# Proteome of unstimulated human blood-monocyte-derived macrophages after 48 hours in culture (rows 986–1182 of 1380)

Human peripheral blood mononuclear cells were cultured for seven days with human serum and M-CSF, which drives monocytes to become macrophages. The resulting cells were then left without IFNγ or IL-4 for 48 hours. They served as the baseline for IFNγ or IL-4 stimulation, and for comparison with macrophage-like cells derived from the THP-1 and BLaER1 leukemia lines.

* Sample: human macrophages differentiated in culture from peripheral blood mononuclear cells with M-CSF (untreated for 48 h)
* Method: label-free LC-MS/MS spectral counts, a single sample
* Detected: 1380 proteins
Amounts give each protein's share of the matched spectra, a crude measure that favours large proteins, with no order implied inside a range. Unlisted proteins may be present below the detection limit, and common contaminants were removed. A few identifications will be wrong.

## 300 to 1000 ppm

* ACAA1
* ADAR
* AK4
* ALDH9A1
* ALYREF
* ARL3
* ATG3
* ATP1B1
* ATP2A3
* BAG6
* BCKDK
* CARS1
* CAST
* CD14
* CD48
* CD74
* CDV3
* CPNE3
* DBT
* DCTN3
* DDI2
* DDRGK1
* DERA
* DHRS4
* DOCK2
* DYNC1LI1
* EEF1E1
* EIF2S3B
* ELMO2
* ERLIN2
* ETF1
* F11R
* FKBP2
* FKBP4
* FKBP5
* GET3
* GK
* GNAS
* GPAT3
* GRHPR
* GSPT1
* HAGH
* HDHD2
* HNRNPF
* HSD17B12
* HTATIP2
* HTT
* IDI1
* ISG15
* ITGA3
* KHDRBS1
* LRRC47
* MAPK13
* MAT2B
* MT-CO2
* NAP1L4
* NENF
* NRAS
* OAS3
* PCMT1
* PDXDC1
* PLG
* PLXNC1
* PPP1R2
* PPP3CA
* PRKCB
* PRPF19
* PSMB10
* PSMB3
* PSMB7
* PSMD12
* PSMD7
* PTK2B
* PTPA
* RAB11FIP1
* RAB1B
* RAC2
* RAP1GDS1
* RDX
* RHOA
* RNF213
* RPL24
* RPS11
* RPS14
* RPS19
* RPS27
* RPS5
* RTRAF
* SAE1
* SCAMP3
* SCIN
* SDHB
* SEC63
* SF3B2
* SKIC8
* SLC25A1
* SLC25A6
* SLC27A3
* SRP14
* SRP54
* SRSF7
* SSR1
* STT3B
* SUMF2
* TAP2
* TBCB
* THRAP3
* TM9SF3
* TMED4
* TMOD3
* TMSB4X
* TSG101
* TTLL12
* TUBB4B
* UBQLN1
* UCHL1
* UROD
* USP9X
* YKT6
* YWHAB
* YWHAH
* YWHAQ

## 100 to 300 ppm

* ABHD14B
* ACP1
* AP3M1
* BAX
* BTF3L4
* C1QBP
* CD84
* CD9
* CHMP6
* CISD2
* CNPY2
* COPS6
* COX5B
* CRKL
* CSRP1
* CTSL
* CYCS
* CYTH4
* DDT
* DIABLO
* ETHE1
* FAF2
* FARSA
* FUS
* GRPEL1
* GSTM5
* HNRNPA0
* HP
* HSD17B11
* IGKC
* ISOC1
* LRRC25
* MAPRE2
* MATK
* MLEC
* NAGA
* NAPG
* NQO2
* OSBP
* PDAP1
* PEX19
* PIN1
* PLBD2
* PNPO
* PPP5C
* PRKACA
* PSME3
* PTMA
* PTPRE
* PXN
* RAB9A
* RANBP1
* RIN3
* RPL11
* RPL13A
* RPL19
* RPL27A
* RPL38
* RPL9
* RPS25
* RUVBL1
* SEC11A
* SF3A3
* SLC1A4
* TBC1D2
* TMEM63A
* TNFAIP8L2
* TRA2B
* TUBG2
* TXN2
* TXNDC17
* U2AF2
* UBE2D3
* UPP1
* WDFY1